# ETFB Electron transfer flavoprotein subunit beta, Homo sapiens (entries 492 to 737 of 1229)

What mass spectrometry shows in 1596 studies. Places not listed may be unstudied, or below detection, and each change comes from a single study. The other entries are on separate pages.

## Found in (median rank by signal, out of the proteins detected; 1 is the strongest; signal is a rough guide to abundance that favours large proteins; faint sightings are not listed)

293T cells: no. 700 of 5400 (2 studies, 600 to 800)
BEAS-2B cells: no. 690 of 5100 (2 studies, 570 to 810)
bone marrow stromal stem cells: no. 580 of 3700 (1 study)
luminal progenitor cells: no. 740 of 5800 (1 study)
RKO cells: no. 700 of 5200 (9 studies, middle half 510 to 850)
monocyte-derived mature dendritic cells (Homo sapiens with Human alphaherpesvirus 1): no. 600 of 3900 (1 study)
coronary artery endothelial cells: no. 600 of 3900 (4 studies, 430 to 1200)
gingival crevicular fluid (Homo sapiens with microbial community): no. 480 of 2500 (1 study)
parietal cortex: no. 590 of 3700 (1 study)
1411H cells: no. 440 of 2100 (1 study)
dermal lymphatic endothelial cells: no. 660 of 4600 (1 study)
THP-1 cells: no. 650 of 4400 (20 studies, middle half 420 to 890)
MDA-MB-231-LM2 cells: no. 730 of 5600 (1 study)
PL-21 cells: no. 740 of 5700 (1 study)
HFF-1 cells: no. 670 of 4700 (4 studies, 550 to 1200)
esophagus: no. 570 of 3400 (5 studies, 460 to 920)
glioma stem cells: no. 820 of 7000 (3 studies, 780 to 900)
sensorimotor cortex: no. 560 of 3200 (1 study)
kidney organoids: no. 610 of 3800 (2 studies, 500 to 720)
glomeruli: no. 610 of 3800 (2 studies, 420 to 810)
PLB-985 cells: no. 760 of 5900 (1 study)
subcutaneous adipose tissue: no. 550 of 3100 (4 studies, 360 to 580)
iPSC-derived neurons: no. 810 of 6800 (6 studies, 590 to 1700)
pleura: no. 740 of 5500 (1 study)
SK-N-SH cells: no. 570 of 3300 (1 study)
kidney endothelial cells: no. 920 of 8500 (1 study)
HGEK-16 gingival keratinocytes (Homo sapiens with Aggregatibacter actinomycetemcomitans): no. 570 of 3300 (1 study)
HFFF2 cells (Homo sapiens with Human betaherpesvirus 5): no. 820 of 6800 (1 study)
HGEK-16 gingival keratinocytes (Homo sapiens with Aggregatibacter aphrophilus with Aggregatibacter actinomycetemcomitans): no. 580 of 3300 (1 study)
fibroblasts: no. 760 of 5700 (6 studies, 320 to 1200)
CD8+ T cell clones: no. 540 of 2800 (1 study)
HEL92.1.7 cells: no. 770 of 5800 (1 study)
SW1990 cells: no. 840 of 7000 (1 study)
WI-38 cells: no. 500 of 2500 (1 study)
proximal colon: no. 400 of 1600 (1 study)
SK-MEL-147 cells: no. 900 of 8000 (1 study)
frontal cortex: no. 600 of 3500 (6 studies, 150 to 880)
blood platelets: no. 510 of 2600 (4 studies, 390 to 1200)
brain organoids (Homo sapiens with Oropouche virus): no. 730 of 5200 (1 study)
NB1 cells: no. 920 of 8300 (2 studies, 920 to 930)
monocyte-derived mature dendritic cells: no. 630 of 3900 (1 study)
fibroblasts (Homo sapiens with Human betaherpesvirus 5): no. 840 of 6900 (1 study)
renal proximal tubular epithelial cells (Homo sapiens with BK polyomavirus): no. 880 of 7500 (1 study)
Jurkat cells: no. 770 of 5600 (19 studies, middle half 640 to 900)
HT-1080 cells: no. 730 of 5000 (5 studies, 440 to 980)
lung tumor: no. 710 of 4700 (5 studies, 360 to 1100)
honeycomb cyst airway: no. 610 of 3500 (1 study)
monocyte-derived macrophages: no. 640 of 3900 (10 studies, middle half 380 to 780)
brain endothelial cells: no. 950 of 8500 (1 study)
dermal microvascular endothelial cells: no. 840 of 6700 (2 studies, 530 to 1200)
HMEC-1 cells: no. 600 of 3300 (1 study)
MelJuSo cells: no. 740 of 5000 (2 studies, 390 to 1100)
umbilical cord blood: no. 490 of 2200 (1 study)
naive B cells: no. 600 of 3300 (2 studies, 490 to 710)
1BR3-hTERT cells: no. 900 of 7400 (1 study)
nasal mucosa: no. 510 of 2400 (2 studies, 430 to 600)
OPM-2 cells: no. 940 of 8100 (1 study)
HGEK-16 gingival keratinocytes (Homo sapiens with Aggregatibacter aphrophilus): no. 600 of 3300 (1 study)
U2OS cells: no. 730 of 4800 (20 studies, middle half 600 to 880)
osteosarcoma cells: no. 880 of 7100 (1 study)
LN-229 cells: no. 470 of 2000 (2 studies, 450 to 480)
coronary artery: no. 310 of 880 (1 study)
vertebra bone marrow: no. 780 of 5400 (1 study)
pancreatic ductal adenocarcinoma cells: no. 400 of 1400 (1 study)
HGEK-16 gingival keratinocytes: no. 590 of 3100 (1 study)
trophectoderm stem cells: no. 580 of 3000 (1 study)
AC16 cells: no. 860 of 6500 (2 studies, 660 to 1100)
monocyte-derived mature dendritic cells (Homo sapiens with Human alphaherpesvirus 2): no. 660 of 3900 (1 study)
UT-7 cells: no. 820 of 5900 (1 study)
keratinocytes: no. 680 of 4100 (6 studies, 340 to 860)
NCM460 cells: no. 390 of 1300 (1 study)
OCI-AML5 cells: no. 830 of 5900 (1 study)
cerebral organoids: no. 800 of 5400 (9 studies, middle half 610 to 950)
HFFF-TERT fibroblasts (Homo sapiens with human cytomegalovirus): no. 830 of 5800 (1 study)
bone marrow plasma cells: no. 770 of 4900 (2 studies, 180 to 1400)
HFFF-TERT fibroblasts (Homo sapiens with Human betaherpesvirus 5): no. 920 of 7000 (2 studies, 750 to 1100)
HK-2 cells (Homo sapiens with Severe acute respiratory syndrome coronavirus 2): no. 730 of 4300 (1 study)
SCC13 cells: no. 730 of 4400 (1 study)
teratoma: no. 650 of 3400 (1 study)
amygdala: no. 460 of 1700 (1 study)
cytotrophoblast progenitor cells: no. 600 of 2900 (1 study)
MM6 cells: no. 860 of 5900 (1 study)
umbilical vein endothelial cells: no. 720 of 4100 (6 studies, 670 to 1200)
oral squamous cell carcinoma tissue: no. 460 of 1700 (1 study)
SK-N-SH cells (Homo sapiens with West Nile virus): no. 630 of 3200 (1 study)
DU145 cells: no. 880 of 6200 (2 studies, 700 to 1100)
monocyte-derived dendritic cells: no. 520 of 2100 (1 study)
HUVEC-CS cells: no. 860 of 5900 (1 study)
iPSC-derived astrocytes (Homo sapiens with JC polyomavirus): no. 980 of 7600 (1 study)
distal colon: no. 440 of 1600 (1 study)
prefrontal cortex: no. 460 of 1600 (3 studies, 390 to 480)
meningioma: no. 450 of 1600 (2 studies, 380 to 520)
iPSC-derived neural cells: no. 1000 of 8300 (1 study)
iris: no. 590 of 2800 (1 study)
SK-N-SH cells (Homo sapiens with Japanese encephalitis virus): no. 640 of 3200 (1 study)
articular chondrocytes: no. 960 of 7200 (1 study)
stem cell-derived cerebral organoids: no. 850 of 5600 (1 study)
regulatory T cells: no. 640 of 3100 (1 study)
gingival fibroblasts (Homo sapiens with Human alphaherpesvirus 1): no. 820 of 5200 (1 study)
lung alveoli: no. 470 of 1700 (1 study)
middle temporal gyrus: no. 660 of 3200 (1 study)
epidermis: no. 550 of 2300 (3 studies, 530 to 730)
intestinal epithelial cell monolayers: no. 860 of 5500 (1 study)
SH-SY5Y cells: no. 1000 of 7300 (14 studies, middle half 840 to 1300)
paraganglioma: no. 690 of 3500 (1 study)
oral squamous cell carcinoma: no. 790 of 4600 (1 study)
medulloblastoma: no. 1000 of 7700 (2 studies, 720 to 1300)
hTERT RPE-1 cells: no. 990 of 7100 (3 studies, 940 to 1300)
coronary artery smooth muscle cells: no. 710 of 3600 (2 studies, 610 to 800)
A1847 cells: no. 780 of 4400 (1 study)
iPSC-derived retinal pigment epithelium: no. 1000 of 7600 (1 study)
SNU-C5 cells (Homo sapiens with Escherichia coli): no. 1100 of 9100 (1 study)
conventional CD4+ T cells: no. 650 of 3000 (1 study)
activated CD4+ T cells: no. 700 of 3400 (1 study)
meibomian gland carcinoma cells: no. 730 of 3800 (1 study)
dermis: no. 570 of 2300 (3 studies, 430 to 630)
CD3+ T cells: no. 660 of 3100 (1 study)
lung: no. 660 of 3100 (11 studies, middle half 530 to 800)
iPSC-derived cardioids: no. 810 of 4600 (1 study)
HFFF-TERT fibroblasts: no. 990 of 6900 (2 studies, 760 to 1200)
chorionic villi: no. 400 of 1100 (2 studies, 260 to 550)
N/TERT keratinocytes: no. 820 of 4700 (1 study)
H226 cells: no. 670 of 3100 (1 study)
induced pluripotent stem cells: no. 1000 of 7000 (20 studies, middle half 850 to 1400)
testicular peritubular cells: no. 610 of 2600 (2 studies, 490 to 720)
NCI-H1568 cells: no. 1000 of 7200 (1 study)
HFFF-TERT fibroblasts (Homo sapiens with Vaccinia virus): no. 1000 of 6900 (2 studies, 800 to 1200)
fibroblasts (Homo sapiens with human cytomegalovirus): no. 980 of 6600 (1 study)
MOLT-4 cells: no. 900 of 5600 (2 studies, 720 to 1100)
1321N1 cells: no. 1300 of 11000 (1 study)
anterior lens capsule: no. 900 of 5500 (1 study)
HPAC cells: no. 590 of 2400 (3 studies, 480 to 1000)
C1R cells: no. 570 of 2200 (1 study)
Hs 766T cells: no. 600 of 2400 (2 studies, 460 to 730)
epithelium overlying fibroblastic foci: no. 610 of 2500 (1 study)
hCMEC/D3 cells: no. 900 of 5500 (2 studies, 630 to 1200)
cortical organoids: no. 850 of 4900 (4 studies, 330 to 950)
hTERT-BJ-5ta fibroblasts: no. 590 of 2300 (1 study)
OV81.2 cells: no. 1000 of 7200 (1 study)
skin fibroblasts: no. 780 of 4100 (9 studies, middle half 430 to 830)
aortic valve: no. 760 of 3800 (1 study)
breast: no. 630 of 2600 (5 studies, 460 to 980)
breast cell lines: no. 600 of 2300 (1 study)
cardiac fibroblasts: no. 700 of 3200 (2 studies, 690 to 700)
HPNE cells: no. 870 of 4900 (1 study)
HMC3 cells: no. 1100 of 8100 (2 studies)
SW48 cells: no. 720 of 3400 (1 study)
cartilage chondrocytes: no. 690 of 3100 (1 study)
KG-1a cells: no. 960 of 6000 (1 study)
prostate tumor xenograft: no. 480 of 1500 (1 study)
GAMG cells: no. 1000 of 7000 (2 studies, 740 to 1300)
prostate: no. 620 of 2500 (3 studies, 220 to 740)
ovarian clear cell carcinoma cells: no. 970 of 6100 (1 study)
WPMY-1 cells: no. 690 of 3100 (1 study)
SNU-C5 cells: no. 1100 of 8000 (1 study)
PC-3 and PC-3M cells: no. 640 of 2600 (1 study)
NCI-H838 cells: no. 700 of 3100 (1 study)
CHP-212 cells: no. 550 of 1900 (1 study)
MDA-MB-436 cells: no. 510 of 1600 (1 study)
MOLT-16 cells: no. 730 of 3400 (1 study)
KGN cells: no. 810 of 4100 (3 studies, 650 to 1200)
retina: no. 810 of 4100 (2 studies, 560 to 1100)
high-grade glioma: no. 740 of 3500 (2 studies, 680 to 800)
CD8+ T cells: no. 620 of 2400 (4 studies, 560 to 720)
head and neck squamous cell carcinoma tumor: no. 1200 of 9200 (1 study)
SKM-1 cells: no. 990 of 6000 (1 study)
diffuse intrinsic pontine glioma cells: no. 650 of 2600 (1 study)
MNT-1 cells: no. 980 of 5800 (2 studies, 910 to 1000)
Ewing sarcoma cells: no. 1100 of 7300 (1 study)
intermediate monocytes: no. 830 of 4100 (1 study)
myotubes: no. 650 of 2500 (3 studies, 340 to 660)
JSQ-3 cells: no. 740 of 3300 (1 study)
mitral valve: no. 710 of 3000 (1 study)
OCI cells: no. 700 of 2900 (1 study)
myoblasts (Homo sapiens with Zika virus): no. 760 of 3300 (1 study)
brainstem organoids: no. 720 of 3000 (1 study)
bone marrow stromal cells: no. 710 of 2800 (2 studies, 600 to 820)
PANC-1 and stellate cell co-culture: no. 620 of 2200 (1 study)
myospheres: no. 660 of 2500 (1 study)
brain capillary: no. 270 of 390 (1 study)
ventricular zone: no. 680 of 2600 (1 study)
ARPE-19 cells: no. 1100 of 6600 (2 studies, 910 to 1300)
skeletal muscle myotubes: no. 790 of 3400 (2 studies, 410 to 1200)
MFM223 and MDA-MB-231 cells: no. 1100 of 6900 (1 study)
bile duct: no. 710 of 2800 (2 studies, 580 to 840)
SGBS preadipocytes: no. 690 of 2600 (1 study)
T24 cells: no. 900 of 4400 (4 studies, 670 to 1300)
MDA-MB-231 cells: no. 880 of 4200 (37 studies, middle half 680 to 1100)
JeKo-1 cells: no. 1000 of 5500 (1 study)
BPH1 cells: no. 540 of 1600 (1 study)
ChiPS4 cells: no. 850 of 3900 (1 study)
skull bone marrow: no. 910 of 4300 (1 study)
white matter: no. 700 of 2600 (5 studies, 480 to 920)
H1688 cells: no. 640 of 2200 (1 study)
esophageal epithelium: no. 690 of 2500 (1 study)
NALM-6 cells: no. 1200 of 8100 (1 study)
U251 cells: no. 1000 of 5400 (3 studies, 540 to 1500)
pancreatic stroma: no. 620 of 2000 (1 study)
type 2 skeletal muscle fibers: no. 610 of 1900 (1 study)
embryonic stem cells: no. 1200 of 7100 (6 studies, 500 to 2000)
endometrium: no. 880 of 4000 (1 study)
UPMD2 cells: no. 780 of 3200 (1 study)
SUIT-2 cells: no. 670 of 2300 (2 studies, 630 to 710)
intracellular in epithelial cells (Pseudomonas aeruginosa with Homo sapiens): no. 910 of 4200 (1 study)
P12-ICHIKAWA cells: no. 810 of 3300 (1 study)
A673 cells: no. 1100 of 5900 (2 studies, 1000 to 1100)
NB4 cells: no. 1000 of 4900 (2 studies, 660 to 1300)
fibroblasts (Homo sapiens with Murine respirovirus): no. 1200 of 7300 (1 study)
H1975 cells: no. 780 of 3000 (1 study)
Caki-2 cells: no. 650 of 2100 (2 studies, 490 to 820)
iPSC-derived myoblasts: no. 1100 of 5700 (1 study)
HPDE cells: no. 720 of 2500 (1 study)
carotid atherosclerotic plaque: no. 790 of 3000 (2 studies, 610 to 970)
MRC-5 cells: no. 990 of 4700 (2 studies, 610 to 1400)
BeWo b30 cells: no. 920 of 4000 (1 study)
SK-BR-3 cells: no. 1100 of 5600 (3 studies, 590 to 1500)
EOL-1 cells: no. 1100 of 5900 (1 study)
HFE cells: no. 600 of 1700 (1 study)
NCI-H929 cells: no. 1400 of 8500 (1 study)
brain parenchyma: no. 350 of 570 (1 study)
testis: no. 910 of 3900 (2 studies, 840 to 980)
glioblastoma stem cells: no. 800 of 2900 (2 studies, 760 to 830)
AC16 cells (Homo sapiens with Severe acute respiratory syndrome coronavirus 2): no. 970 of 4400 (1 study)
HEK293T cells (Homo sapiens with Human immunodeficiency virus 2): no. 420 of 820 (1 study)
pancreatic tumor stroma: no. 650 of 1900 (1 study)
SUP-T1 cells: no. 770 of 2700 (2 studies, 680 to 860)
endothelial cells: no. 760 of 2700 (2 studies, 470 to 1100)
inner foreskin: no. 360 of 580 (1 study)
2102Ep cells: no. 840 of 3200 (1 study)
tonsil: no. 890 of 3600 (2 studies, 710 to 1100)
HCC38 cells: no. 460 of 960 (1 study)
outer foreskin: no. 370 of 600 (1 study)
iPSC-derived skeletal muscle cells: no. 510 of 1200 (1 study)
thymus: no. 830 of 3100 (1 study)
B cells: no. 810 of 2900 (3 studies, 470 to 930)
midbrain organoids: no. 1000 of 4400 (2 studies, 790 to 1200)
medulloblastoma tumor: no. 1400 of 8300 (1 study)
skin: no. 850 of 3200 (12 studies, middle half 580 to 880)
RPTEC/TERT1 cells: no. 880 of 3300 (2 studies, 860 to 910)
dental pulp stem cells: no. 1000 of 4400 (1 study)
trigeminal ganglion: no. 730 of 2300 (1 study)
olfactory neuroepithelial cells: no. 840 of 2900 (1 study)
SK-N-BE(2) cells (Homo sapiens with Human alphaherpesvirus 3): no. 1200 of 5600 (1 study)
CHME3 cells: no. 950 of 3800 (1 study)
temporal lobe: no. 960 of 3800 (1 study)
SK-N-SH cells (Homo sapiens with Severe acute respiratory syndrome coronavirus 2): no. 1100 of 4600 (1 study)